## GSTA1 (Uncharacterized protein), Equus caballus

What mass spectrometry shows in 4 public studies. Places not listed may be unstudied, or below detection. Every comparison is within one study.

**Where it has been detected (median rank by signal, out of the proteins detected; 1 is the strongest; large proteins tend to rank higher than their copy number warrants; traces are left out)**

right atrium; no. 140 of 3900 (2 studies, 82 to 200)
left ventricle; no. 180 of 3600 (2 studies, 93 to 270)
right ventricle; no. 220 of 4600 (1 study)
left atrium; no. 220 of 3100 (3 studies, 78 to 1300)
articular cartilage; no. 450 of 3000 (1 study)